Title: Drosophila melanogaster GPI inositol-deacylase (PGAP1)

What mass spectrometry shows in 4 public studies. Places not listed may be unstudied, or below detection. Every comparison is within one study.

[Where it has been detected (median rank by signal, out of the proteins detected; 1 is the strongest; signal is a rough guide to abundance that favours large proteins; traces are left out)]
• head; rank 3200 of 5800 (2 studies, 3100 to 3300)
• testis; rank 3900 of 5700 (1 study)
• prepupa; rank 4600 of 6900 (1 study)